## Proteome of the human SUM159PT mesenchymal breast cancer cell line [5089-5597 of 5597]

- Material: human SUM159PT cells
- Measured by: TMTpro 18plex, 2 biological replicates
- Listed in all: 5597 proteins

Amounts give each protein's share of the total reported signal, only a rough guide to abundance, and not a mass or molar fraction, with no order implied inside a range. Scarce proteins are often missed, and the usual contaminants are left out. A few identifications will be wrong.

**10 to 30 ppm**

| gene name | description |
| --- | --- |
| ABCC11 | ATP-binding cassette sub-family C member 11 |
| ABHD13 | Protein ABHD13 |
| ABHD14B | Putative protein-lysine deacylase ABHD14B |
| ABTB2 | Ankyrin repeat and BTB/POZ domain-containing protein 2 |
| ACBD7 | Acyl-CoA-binding domain-containing protein 7 |
| ADCY6 | Adenylate cyclase type 6 |
| ADISSP | Adipose-secreted signaling protein |
| AGAP3 | Arf-GAP with GTPase, ANK repeat and PH domain-containing protein 3 |
| AGPAT5 | 1-acyl-sn-glycerol-3-phosphate acyltransferase epsilon |
| AGR3 | Anterior gradient protein 3 |
| AIFM2 | Ferroptosis suppressor protein 1 |
| AKR1C1 | Aldo-keto reductase family 1 member C1 |
| AMOTL2 | Angiomotin-like protein 2 |
| ANK2 | Ankyrin-2 |
| ANKLE2 | Ankyrin repeat and LEM domain-containing protein 2 |
| ANKRD16 | Ankyrin repeat domain-containing protein 16 |
| ANKRD2 | Ankyrin repeat domain-containing protein 2 |
| ANKRD22 | Ankyrin repeat domain-containing protein 22 |
| ANKRD27 | Ankyrin repeat domain-containing protein 27 |
| APPBP2 | Amyloid protein-binding protein 2 |
| ARHGAP27 | Rho GTPase-activating protein 27 |
| ARHGEF26 | Rho guanine nucleotide exchange factor 26 |
| ARHGEF5 | Rho guanine nucleotide exchange factor 5 |
| ARL8A | ADP-ribosylation factor-like protein 8A |
| ASF1A | Histone chaperone ASF1A |
| ASPM | Abnormal spindle-like microcephaly-associated protein |
| ATF1 | Cyclic AMP-dependent transcription factor ATF-1 |
| ATF7 | Cyclic AMP-dependent transcription factor ATF-7 |
| ATP11A | Phospholipid-transporting ATPase IH |
| ATP13A3 | Polyamine-transporting ATPase 13A3 |
| ATP2B3 | Plasma membrane calcium-transporting ATPase 3 |
| ATP6V0A2 | V-type proton ATPase 116 kDa subunit a 2 |
| ATP6V1B1 | V-type proton ATPase subunit B, kidney isoform |
| ATRIP | ATR-interacting protein |
| ATXN7L3B | Ataxin-7-like protein 3B |
| BIRC5 | Baculoviral IAP repeat-containing protein 5 |
| BOD1 | Biorientation of chromosomes in cell division protein 1 |
| BPGM | Bisphosphoglycerate mutase |
| BRAF | Serine/threonine-protein kinase B-raf |
| BRDT | Bromodomain testis-specific protein |
| C14orf119 | Uncharacterized protein C14orf119 |
| C19orf25 | UPF0449 protein C19orf25 |
| C6orf132 | Uncharacterized protein C6orf132 |
| C8orf33 | UPF0488 protein C8orf33 |
| C9orf72 | Guanine nucleotide exchange factor C9orf72 |
| CALCOCO2 | Calcium-binding and coiled-coil domain-containing protein 2 |
| CAMK2B | Calcium/calmodulin-dependent protein kinase type II subunit beta |
| CARD14 | Caspase recruitment domain-containing protein 14 |
| CBX2 | Chromobox protein homolog 2 |
| CCDC88C | Protein Daple |
| CCDC90B | Coiled-coil domain-containing protein 90B, mitochondrial |
| CCDC97 | Coiled-coil domain-containing protein 97 |
| CCDC9B | Coiled-coil domain-containing protein 9B |
| CCNY | Cyclin-Y |
| CD320 | CD320 antigen |
| CD46 | Membrane cofactor protein |
| CDC42EP1 | Cdc42 effector protein 1 |
| CDCA5 | Sororin |
| CDH1 | Cadherin-1 |
| CDK11A | Cyclin-dependent kinase 11A |
| CDK11B | Cyclin-dependent kinase 11B |
| CDS2 | Phosphatidate cytidylyltransferase 2 |
| CELSR1 | Cadherin EGF LAG seven-pass G-type receptor 1 |
| CENPE | Centromere-associated protein E |
| CENPS | Centromere protein S |
| CENPU | Centromere protein U |
| CEP164 | Centrosomal protein of 164 kDa |
| CEP41 | Centrosomal protein of 41 kDa |
| CEP57 | Centrosomal protein of 57 kDa |
| CERS4 | Ceramide synthase 4 |
| CFAP298 | Cilia- and flagella-associated protein 298 |
| CHCHD4 | Mitochondrial intermembrane space import and assembly protein 40 |
| CHD9 | Chromodomain-helicase-DNA-binding protein 9 |
| CHML | Rab proteins geranylgeranyltransferase component A 2 |
| CHTF8 | Chromosome transmission fidelity protein 8 homolog |
| CIAO2B | Cytosolic iron-sulfur assembly component 2B |
| CLCA2 | Calcium-activated chloride channel regulator 2 |
| CLK1 | Dual specificity protein kinase CLK1 |
| CLK3 | Dual specificity protein kinase CLK3 |
| CNOT11 | CCR4-NOT transcription complex subunit 11 |
| COA1 | Cytochrome c oxidase assembly factor 1 homolog |
| COQ10B | Coenzyme Q-binding protein COQ10 homolog B, mitochondrial |
| CXADR | Coxsackievirus and adenovirus receptor |
| CXXC1 | CXXC-type zinc finger protein 1 |
| CYB561 | Transmembrane ascorbate-dependent reductase CYB561 |
| CYFIP2 | Cytoplasmic FMR1-interacting protein 2 |
| CYP1A1 | Cytochrome P450 1A1 |
| CYRIA | CYFIP-related Rac1 interactor A |
| DAB2IP | Disabled homolog 2-interacting protein |
| DCAF11 | DDB1- and CUL4-associated factor 11 |
| DCAF8 | DDB1- and CUL4-associated factor 8 |
| DCP2 | m7GpppN-mRNA hydrolase |
| DCTN5 | Dynactin subunit 5 |
| DENND2D | DENN domain-containing protein 2D |
| DHRS11 | Dehydrogenase/reductase SDR family member 11 |
| DMAC2L | ATP synthase subunit s, mitochondrial |
| DMXL2 | DmX-like protein 2 |
| DNMT3A | DNA (cytosine-5)-methyltransferase 3A |
| DNMT3B | DNA (cytosine-5)-methyltransferase 3B |
| DPAGT1 | UDP-N-acetylglucosamine--dolichyl-phosphate N-acetylglucosaminephosphotransferase |
| DPM3 | Dolichol-phosphate mannosyltransferase subunit 3 |
| DPYSL3 | Dihydropyrimidinase-related protein 3 |
| DSC2 | Desmocollin-2 |
| DSN1 | Kinetochore-associated protein DSN1 homolog |
| DTL | Denticleless protein homolog |
| DVL2 | Segment polarity protein dishevelled homolog DVL-2 |
| EFCAB14 | EF-hand calcium-binding domain-containing protein 14 |
| EHD3 | EH domain-containing protein 3 |
| ELL | RNA polymerase II elongation factor ELL |
| ELMO1 | Engulfment and cell motility protein 1 |
| ELMO3 | Engulfment and cell motility protein 3 |
| EMC2 | ER membrane protein complex subunit 2 |
| EMC4 | ER membrane protein complex subunit 4 |
| EMD | Emerin |
| EML3 | Echinoderm microtubule-associated protein-like 3 |
| EPHB3 | Ephrin type-B receptor 3 |
| EPHB4 | Ephrin type-B receptor 4 |
| ERO1B | ERO1-like protein beta |
| ETS1 | Protein C-ets-1 |
| F3 | Tissue factor |
| FAM107B | Protein FAM107B |
| FAM3A | Protein FAM3A |
| FANCG | Fanconi anemia group G protein |
| FAT3 | Protocadherin Fat 3 |
| FBXL2 | F-box/LRR-repeat protein 2 |
| FBXW11 | F-box/WD repeat-containing protein 11 |
| FBXW2 | F-box/WD repeat-containing protein 2 |
| FHIP1B | FHF complex subunit HOOK-interacting protein 1B |
| FHIP2B | FHF complex subunit HOOK-interacting protein 2B |
| FHOD3 | FH1/FH2 domain-containing protein 3 |
| FKBPL | FK506-binding protein-like |
| FLVCR1 | Choline/ethanolamine transporter FLVCR1 |
| FLYWCH2 | FLYWCH family member 2 |
| FN3K | Fructosamine-3-kinase |
| FRG1 | Protein FRG1 |
| FRK | Tyrosine-protein kinase FRK |
| FUS | RNA-binding protein FUS |
| GABARAP | Gamma-aminobutyric acid receptor-associated protein |
| GALM | Galactose mutarotase |
| GALNT6 | Polypeptide N-acetylgalactosaminyltransferase 6 |
| GMEB2 | Glucocorticoid modulatory element-binding protein 2 |
| GMNN | Geminin |
| GNAI3 | Guanine nucleotide-binding protein G(i) subunit alpha-3 |
| GNB4 | Guanine nucleotide-binding protein subunit beta-4 |
| GOLT1B | Vesicle transport protein GOT1B |
| GON4L | GON-4-like protein |
| GPBP1L1 | Vasculin-like protein 1 |
| GPX4 | Phospholipid hydroperoxide glutathione peroxidase GPX4 |
| GRHL1 | Grainyhead-like protein 1 homolog |
| GRHL2 | Grainyhead-like protein 2 homolog |
| GSDMD | Gasdermin-D |
| GTPBP6 | Putative GTP-binding protein 6 |
| GUF1 | Translation factor GUF1, mitochondrial |
| HAUS1 | HAUS augmin-like complex subunit 1 |
| HAUS3 | HAUS augmin-like complex subunit 3 |
| HERPUD1 | Homocysteine-responsive endoplasmic reticulum-resident ubiquitin-like domain member 1 protein |
| HGD | Homogentisate 1,2-dioxygenase |
| HMG20A | High mobility group protein 20A |
| HNMT | Histamine N-methyltransferase |
| HOOK1 | Protein Hook homolog 1 |
| HSPA2 | Heat shock-related 70 kDa protein 2 |
| IFRD2 | Interferon-related developmental regulator 2 |
| IMP3 | U3 small nucleolar ribonucleoprotein protein IMP3 |
| IMPA2 | Inositol monophosphatase 2 |
| IQSEC1 | IQ motif and SEC7 domain-containing protein 1 |
| IRX5 | Iroquois-class homeodomain protein IRX-5 |
| ITGB6 | Integrin beta-6 |
| IVL | Involucrin |
| IVNS1ABP | Influenza virus NS1A-binding protein |
| JADE2 | E3 ubiquitin-protein ligase Jade-2 |
| KAT7 | Histone acetyltransferase KAT7 |
| KAT8 | Histone acetyltransferase KAT8 |
| KATNA1 | Katanin p60 ATPase-containing subunit A1 |
| KCNN4 | Intermediate conductance calcium-activated potassium channel protein 4 |
| KCTD15 | BTB/POZ domain-containing protein KCTD15 |
| KDM1B | Lysine-specific histone demethylase 2 |
| KDM6A | Lysine-specific demethylase 6A |
| KHDRBS3 | KH domain-containing, RNA-binding, signal transduction-associated protein 3 |
| KIF1B | Kinesin-like protein KIF1B |
| KIF20A | Kinesin-like protein KIF20A |
| KIFC3 | Kinesin-like protein KIFC3 |
| KLF5 | Krueppel-like factor 5 |
| KLHL13 | Kelch-like protein 13 |
| KNSTRN | Small kinetochore-associated protein |
| KTI12 | Protein KTI12 homolog |
| L2HGDH | L-2-hydroxyglutarate dehydrogenase, mitochondrial |
| LAMTOR3 | Ragulator complex protein LAMTOR3 |
| LETMD1 | LETM1 domain-containing protein 1 |
| LIN7C | Protein lin-7 homolog C |
| LIN9 | Protein lin-9 homolog |
| LRRC8C | Volume-regulated anion channel subunit LRRC8C |
| LSM1 | U6 snRNA-associated Sm-like protein LSm1 |
| MAF1 | Repressor of RNA polymerase III transcription MAF1 homolog |
| MAFF | Transcription factor MafF |
| MAGED1 | Melanoma-associated antigen D1 |
| MAP3K11 | Mitogen-activated protein kinase kinase kinase 11 |
| MAP4K5 | Mitogen-activated protein kinase kinase kinase kinase 5 |
| MAPK12 | Mitogen-activated protein kinase 12 |
| MAPK8IP3 | C-Jun-amino-terminal kinase-interacting protein 3 |
| MARCKSL1 | MARCKS-related protein |
| MB | Myoglobin |
| MBOAT2 | Membrane-bound glycerophospholipid O-acyltransferase 2 |
| MED22 | Mediator of RNA polymerase II transcription subunit 22 |
| MEGF9 | Multiple epidermal growth factor-like domains protein 9 |
| METTL18 | Histidine protein methyltransferase 1 homolog |
| METTL5 | rRNA N(6)-adenosine-methyltransferase METTL5 |
| MFSD6 | Major facilitator superfamily domain-containing protein 6 |
| MIEN1 | Migration and invasion enhancer 1 |
| MINK1 | Misshapen-like kinase 1 |
| MIS12 | Protein MIS12 homolog |
| MIS18A | Protein Mis18-alpha |
| MLLT1 | Protein ENL |
| MMGT1 | ER membrane protein complex subunit 5 |
| MRPL10 | Large ribosomal subunit protein uL10m |
| MRPL21 | Large ribosomal subunit protein bL21m |
| MRPL35 | Large ribosomal subunit protein bL35m |
| MRPL42 | Large ribosomal subunit protein mL42 |
| MRPS10 | Small ribosomal subunit protein uS10m |
| MRPS12 | Small ribosomal subunit protein uS12m |
| MSANTD2 | Myb/SANT-like DNA-binding domain-containing protein 2 |
| MSRB2 | Methionine-R-sulfoxide reductase B2, mitochondrial |
| MT-CYB | Cytochrome b |
| MTA3 | Metastasis-associated protein MTA3 |
| MTARC1 | Mitochondrial amidoxime-reducing component 1 |
| MTHFS | 5-formyltetrahydrofolate cyclo-ligase |
| MZT1 | Mitotic-spindle organizing protein 1 |
| NBR1 | Next to BRCA1 gene 1 protein |
| NCOA6 | Nuclear receptor coactivator 6 |
| NDOR1 | NADPH-dependent diflavin oxidoreductase 1 |
| NDUFAF6 | NADH dehydrogenase (ubiquinone) complex I, assembly factor 6 |
| NDUFB9 | NADH dehydrogenase [ubiquinone] 1 beta subcomplex subunit 9 |
| NDUFS6 | NADH dehydrogenase [ubiquinone] iron-sulfur protein 6, mitochondrial |
| NEBL | Nebulette |
| NFKBIE | NF-kappa-B inhibitor epsilon |
| NFYC | Nuclear transcription factor Y subunit gamma |
| NHERF2 | Na(+)/H(+) exchange regulatory cofactor NHE-RF2 |
| NIPA2 | Magnesium transporter NIPA2 |
| NOL8 | Nucleolar protein 8 |
| NOP16 | Nucleolar protein 16 |
| NOPCHAP1 | NOP protein chaperone 1 |
| NPM3 | Nucleoplasmin-3 |
| NR2C2AP | Nuclear receptor 2C2-associated protein |
| NR2F2 | COUP transcription factor 2 |
| NRAS | GTPase NRas |
| NT5C3B | 7-methylguanosine phosphate-specific 5'-nucleotidase |
| NUDCD2 | NudC domain-containing protein 2 |
| NUDT9 | ADP-ribose pyrophosphatase, mitochondrial |
| NUMBL | Numb-like protein |
| OCLN | Occludin |
| OSBPL11 | Oxysterol-binding protein-related protein 11 |
| OVCA2 | Esterase OVCA2 |
| OXR1 | Oxidation resistance protein 1 |
| PACS2 | Phosphofurin acidic cluster sorting protein 2 |
| PARD6A | Partitioning defective 6 homolog alpha |
| PARL | Presenilin-associated rhomboid-like protein, mitochondrial |
| PAXIP1 | PAX-interacting protein 1 |
| PCBP3 | Poly(rC)-binding protein 3 |
| PDE4D | 3',5'-cyclic-AMP phosphodiesterase 4D |
| PDLIM2 | PDZ and LIM domain protein 2 |
| PEX11A | Peroxisomal membrane protein 11A |
| PEX19 | Peroxisomal biogenesis factor 19 |
| PFKFB4 | 6-phosphofructo-2-kinase/fructose-2,6-bisphosphatase 4 |
| PIBF1 | Progesterone-induced-blocking factor 1 |
| PIGU | GPI-anchor transamidase component PIGU |
| PIK3CD | Phosphatidylinositol 4,5-bisphosphate 3-kinase catalytic subunit delta isoform |
| PIN4 | Peptidyl-prolyl cis-trans isomerase NIMA-interacting 4 |
| PIP4P1 | Type 1 phosphatidylinositol 4,5-bisphosphate 4-phosphatase |
| PKIA | cAMP-dependent protein kinase inhibitor alpha |
| PLD2 | Phospholipase D2 |
| PLEKHG3 | Pleckstrin homology domain-containing family G member 3 |
| PLGRKT | Plasminogen receptor (KT) |
| PLIN2 | Perilipin-2 |
| PNISR | Arginine/serine-rich protein PNISR |
| PNPLA4 | Patatin-like phospholipase domain-containing protein 4 |
| POLE4 | DNA polymerase epsilon subunit 4 |
| PPFIA3 | Liprin-alpha-3 |
| PPP2CB | Serine/threonine-protein phosphatase 2A catalytic subunit beta isoform |
| PPP2R2D | Serine/threonine-protein phosphatase 2A 55 kDa regulatory subunit B delta isoform |
| PPP3CB | Serine/threonine-protein phosphatase 2B catalytic subunit beta isoform |
| PPP3CC | Serine/threonine-protein phosphatase 2B catalytic subunit gamma isoform |
| PRKAB2 | 5'-AMP-activated protein kinase subunit beta-2 |
| PRKAG2 | 5'-AMP-activated protein kinase subunit gamma-2 |
| PRKAR1B | cAMP-dependent protein kinase type I-beta regulatory subunit |
| PRPF38B | Pre-mRNA-splicing factor 38B |
| PRPF39 | Pre-mRNA-processing factor 39 |
| PRXL2B | Prostamide/prostaglandin F synthase |
| PTP4A2 | Protein tyrosine phosphatase type IVA 2 |
| PTPN3 | Tyrosine-protein phosphatase non-receptor type 3 |
| PTPN6 | Tyrosine-protein phosphatase non-receptor type 6 |
| PYCARD | Apoptosis-associated speck-like protein containing a CARD |
| QNG1 | Queuosine 5'-phosphate N-glycosylase/hydrolase |
| QSOX1 | Sulfhydryl oxidase 1 |
| RAB11FIP5 | Rab11 family-interacting protein 5 |
| RAB12 | Ras-related protein Rab-12 |
| RAB2B | Ras-related protein Rab-2B |
| RAB43 | Ras-related protein Rab-43 |
| RAB6D | Ras-related protein Rab-6D |
| RABEPK | Rab9 effector protein with kelch motifs |
| RABIF | Guanine nucleotide exchange factor MSS4 |
| RAI1 | Retinoic acid-induced protein 1 |
| RANBP10 | Ran-binding protein 10 |
| RAP1GAP | Rap1 GTPase-activating protein 1 |
| RBFA | Putative ribosome-binding factor A, mitochondrial |
| RBMS1 | RNA-binding motif, single-stranded-interacting protein 1 |
| RCCD1 | RCC1 domain-containing protein 1 |
| RECQL5 | ATP-dependent DNA helicase Q5 |
| REPS2 | RalBP1-associated Eps domain-containing protein 2 |
| RLIG1 | RNA ligase 1 |
| RMND5B | E3 ubiquitin-protein transferase RMND5B |
| RNF10 | E3 ubiquitin-protein ligase RNF10 |
| RNF2 | E3 ubiquitin-protein ligase RING2 |
| RP9 | Retinitis pigmentosa 9 protein |
| RPL36AL | Ribosomal protein eL42-like |
| RPS6KB2 | Ribosomal protein S6 kinase beta-2 |
| RPUSD2 | Pseudouridylate synthase RPUSD2 |
| RRAS | Ras-related protein R-Ras |
| RSBN1L | Lysine-specific demethylase RSBN1L |
| RTN1 | Reticulon-1 |
| RTN2 | Reticulon-2 |
| RTTN | Rotatin |
| RWDD1 | RWD domain-containing protein 1 |
| SAMD9L | Sterile alpha motif domain-containing protein 9-like |
| SBNO2 | Protein strawberry notch homolog 2 |
| SCAF4 | SR-related and CTD-associated factor 4 |
| SCAF8 | SR-related and CTD-associated factor 8 |
| SCAMP1 | Secretory carrier-associated membrane protein 1 |
| SCAMP2 | Secretory carrier-associated membrane protein 2 |
| SCAPER | S phase cyclin A-associated protein in the endoplasmic reticulum |
| SENP3 | Sentrin-specific protease 3 |
| SEPSECS | O-phosphoseryl-tRNA(Sec) selenium transferase |
| SEPTIN6 | Septin-6 |
| SETD7 | Histone-lysine N-methyltransferase SETD7 |
| SF3B4 | Splicing factor 3B subunit 4 |
| SGF29 | SAGA-associated factor 29 |
| SHKBP1 | SH3KBP1-binding protein 1 |
| SIAH2 | E3 ubiquitin-protein ligase SIAH2 |
| SKA3 | Spindle and kinetochore-associated protein 3 |
| SLC11A2 | Natural resistance-associated macrophage protein 2 |
| SLC12A6 | Solute carrier family 12 member 6 |
| SLC25A35 | Solute carrier family 25 member 35 |
| SLC29A1 | Equilibrative nucleoside transporter 1 |
| SLC30A9 | Proton-coupled zinc antiporter SLC30A9, mitochondrial |
| SLC35A2 | UDP-galactose translocator |
| SLC38A1 | Sodium-coupled neutral amino acid symporter 1 |
| SLC44A1 | Choline transporter-like protein 1 |
| SLC4A2 | Anion exchange protein 2 |
| SLU7 | Pre-mRNA-splicing factor SLU7 |
| SMAP1 | Stromal membrane-associated protein 1 |
| SMG7 | Nonsense-mediated mRNA decay factor SMG7 |
| SNAP29 | Synaptosomal-associated protein 29 |
| SNAPIN | SNARE-associated protein Snapin |
| SNRPB2 | U2 small nuclear ribonucleoprotein B'' |
| SOWAHC | Ankyrin repeat domain-containing protein SOWAHC |
| SPAG1 | Sperm-associated antigen 1 |
| SPC24 | Kinetochore protein Spc24 |
| SPRY4 | Protein sprouty homolog 4 |
| SRCAP | Helicase SRCAP |
| ST3GAL4 | CMP-N-acetylneuraminate-beta-galactosamide-alpha-2,3-sialyltransferase 4 |
| STARD3 | StAR-related lipid transfer protein 3 |
| STAT5B | Signal transducer and activator of transcription 5B |
| STIM2 | Stromal interaction molecule 2 |
| STK26 | Serine/threonine-protein kinase 26 |
| STK36 | Serine/threonine-protein kinase 36 |
| STRN4 | Striatin-4 |
| STX6 | Syntaxin-6 |
| SULT1A4 | Sulfotransferase 1A4 |
| SUMO3 | Small ubiquitin-related modifier 3 |
| SUMO4 | Small ubiquitin-related modifier 4 |
| SUOX | Sulfite oxidase, mitochondrial |
| SYNGR2 | Synaptogyrin-2 |
| SYTL1 | Synaptotagmin-like protein 1 |
| TACSTD2 | Tumor-associated calcium signal transducer 2 |
| TAMM41 | Phosphatidate cytidylyltransferase, mitochondrial |
| TARBP2 | RISC-loading complex subunit TARBP2 |
| TC2N | Tandem C2 domains nuclear protein |
| TCEA3 | Transcription elongation factor A protein 3 |
| TDP2 | Tyrosyl-DNA phosphodiesterase 2 |
| TEAD3 | Transcriptional enhancer factor TEF-5 |
| TENM3 | Teneurin-3 |
| TIMM10 | Mitochondrial import inner membrane translocase subunit Tim10 |
| TIMM21 | Mitochondrial import inner membrane translocase subunit Tim21 |
| TLE3 | Transducin-like enhancer protein 3 |
| TMCC3 | Transmembrane and coiled-coil domain protein 3 |
| TMEM132A | Transmembrane protein 132A |
| TMEM208 | Transmembrane protein 208 |
| TMEM230 | Transmembrane protein 230 |
| TMEM62 | Transmembrane protein 62 |
| TMSB10 | Thymosin beta-10 |
| TNKS | Poly [ADP-ribose] polymerase tankyrase-1 |
| TONSL | Tonsoku-like protein |
| TOP3A | DNA topoisomerase 3-alpha |
| TOR3A | Torsin-3A |
| TPRKB | EKC/KEOPS complex subunit TPRKB |
| TRAF7 | E3 ubiquitin-protein ligase TRAF7 |
| TRAPPC2L | Trafficking protein particle complex subunit 2-like protein |
| TRIM4 | E3 ubiquitin-protein ligase TRIM4 |
| TSC22D1 | TSC22 domain family protein 1 |
| TSEN15 | tRNA-splicing endonuclease subunit Sen15 |
| TSPAN14 | Tetraspanin-14 |
| TSPYL5 | Testis-specific Y-encoded-like protein 5 |
| TST | Thiosulfate sulfurtransferase |
| TSTD1 | Thiosulfate:glutathione sulfurtransferase |
| TTC3 | E3 ubiquitin-protein ligase TTC3 |
| TTC7A | Tetratricopeptide repeat protein 7A |
| TUBA1A | Tubulin alpha-1A chain |
| TUBAL3 | Tubulin alpha chain-like 3 |
| TXNRD2 | Thioredoxin reductase 2, mitochondrial |
| UBASH3B | Ubiquitin-associated and SH3 domain-containing protein B |
| UBE2A | Ubiquitin-conjugating enzyme E2 A |
| UBE2C | Ubiquitin-conjugating enzyme E2 C |
| UBE2D3 | Ubiquitin-conjugating enzyme E2 D3 |
| UBE2E1 | Ubiquitin-conjugating enzyme E2 E1 |
| UBE2V1 | Ubiquitin-conjugating enzyme E2 variant 1 |
| UQCC6 | Ubiquinol-cytochrome c reductase complex assembly factor 6 |
| UQCRH | Cytochrome b-c1 complex subunit 6, mitochondrial |
| USP11 | Ubiquitin carboxyl-terminal hydrolase 11 |
| VAMP2 | Vesicle-associated membrane protein 2 |
| WDR45 | WD repeat domain phosphoinositide-interacting protein 4 |
| XIAP | E3 ubiquitin-protein ligase XIAP |
| YBX2 | Y-box-binding protein 2 |
| YIPF4 | Protein YIPF4 |
| YJU2B | Probable splicing factor YJU2B |
| ZBTB10 | Zinc finger and BTB domain-containing protein 10 |
| ZBTB11 | Zinc finger and BTB domain-containing protein 11 |
| ZBTB7B | Zinc finger and BTB domain-containing protein 7B |
| ZDHHC3 | Palmitoyltransferase ZDHHC3 |
| ZFAND1 | AN1-type zinc finger protein 1 |
| ZFHX3 | Zinc finger homeobox protein 3 |
| ZFYVE19 | Abscission/NoCut checkpoint regulator |
| ZHX3 | Zinc fingers and homeoboxes protein 3 |
| ZMIZ1 | Zinc finger MIZ domain-containing protein 1 |
| ZMIZ2 | Zinc finger MIZ domain-containing protein 2 |
| ZMYM2 | Zinc finger MYM-type protein 2 |
| ZNF281 | Zinc finger protein 281 |
| ZNF346 | Zinc finger protein 346 |

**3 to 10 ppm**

| gene | protein name |
| --- | --- |
| ADSS1 | Adenylosuccinate synthetase isozyme 1 |
| ALDH1L1 | Cytosolic 10-formyltetrahydrofolate dehydrogenase |
| ATF2 | Cyclic AMP-dependent transcription factor ATF-2 |
| ATP6V0A4 | V-type proton ATPase 116 kDa subunit a 4 |
| BRI3BP | BRI3-binding protein |
| C12orf57 | Protein C10 |
| CDKL1 | Cyclin-dependent kinase-like 1 |
| CNOT6L | CCR4-NOT transcription complex subunit 6-like |
| CSNK1D | Casein kinase I isoform delta |
| CTAGE1 | cTAGE family member 2 |
| CTAGE8 | cTAGE family member 8 |
| CTSH | Pro-cathepsin H |
| DMD | Dystrophin |
| DOCK6 | Dedicator of cytokinesis protein 6 |
| DOHH | Deoxyhypusine hydroxylase |
| DYSF | Dysferlin |
| ESRP2 | Epithelial splicing regulatory protein 2 |
| EXPH5 | Exophilin-5 |
| FAM241B | Protein FAM241B |
| FBLL1 | RNA 2'-O-methyltransferase FBLL1 |
| FBXO6 | F-box only protein 6 |
| GCAT | 2-amino-3-ketobutyrate coenzyme A ligase, mitochondrial |
| GLS2 | Glutaminase liver isoform, mitochondrial |
| H3-4 | Histone H3.1t |
| HAUS8 | HAUS augmin-like complex subunit 8 |
| HOMER1 | Homer protein homolog 1 |
| IRX2 | Iroquois-class homeodomain protein IRX-2 |
| KATNAL1 | Katanin p60 ATPase-containing subunit A-like 1 |
| KIF13A | Kinesin-like protein KIF13A |
| KLC3 | Kinesin light chain 3 |
| KLC4 | Kinesin light chain 4 |
| LARP1B | La-related protein 1B |
| MAGEB2 | Melanoma-associated antigen B2 |
| MAPT | Microtubule-associated protein tau |
| MMP24OS | Protein MMP24OS |
| MPP2 | MAGUK p55 subfamily member 2 |
| MSI1 | RNA-binding protein Musashi homolog 1 |
| NCK2 | Cytoplasmic protein NCK2 |
| NDEL1 | Nuclear distribution protein nudE-like 1 |
| NFIB | Nuclear factor 1 B-type |
| NUMB | Protein numb homolog |
| OGDHL | 2-oxoglutarate dehydrogenase-like, mitochondrial |
| OSBP2 | Oxysterol-binding protein 2 |
| PCBD1 | Pterin-4-alpha-carbinolamine dehydratase |
| PGK2 | Phosphoglycerate kinase 2 |
| PLK1 | Serine/threonine-protein kinase PLK1 |
| PRKCZ | Protein kinase C zeta type |
| RAPGEF2 | Rap guanine nucleotide exchange factor 2 |
| RASA2 | Ras GTPase-activating protein 2 |
| RHOF | Rho-related GTP-binding protein RhoF |
| RING1 | E3 ubiquitin-protein ligase RING1 |
| RPL36A | Large ribosomal subunit protein eL42 |
| RSBN1 | Lysine-specific demethylase 9 |
| SH3BP5L | SH3 domain-binding protein 5-like |
| SLC37A4 | Glucose-6-phosphate exchanger SLC37A4 |
| SMPDL3B | Acid sphingomyelinase-like phosphodiesterase 3b |
| SNRPD1 | Small nuclear ribonucleoprotein Sm D1 |
| STX10 | Syntaxin-10 |
| TBC1D30 | TBC1 domain family member 30 |
| TFAP2D | Transcription factor AP-2-delta |
| TLE1 | Transducin-like enhancer protein 1 |
| TOP1MT | DNA topoisomerase I, mitochondrial |
| TRMT61A | tRNA (adenine(58)-N(1))-methyltransferase catalytic subunit TRMT61A |
| TSC22D2 | TSC22 domain family protein 2 |
| TUBB1 | Tubulin beta-1 chain |
| UBE2D2 | Ubiquitin-conjugating enzyme E2 D2 |
| UBE2E2 | Ubiquitin-conjugating enzyme E2 E2 |
| VAMP3 | Vesicle-associated membrane protein 3 |
| YY2 | Transcription factor YY2 |
| ZNF330 | Zinc finger protein 330 |

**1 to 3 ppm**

| gene | protein name |
| --- | --- |
| CENPX | Centromere protein X |
| RAB11A | Ras-related protein Rab-11A |
| RAB3D | Ras-related protein Rab-3D |
| TUBB8 | Tubulin beta-8 chain |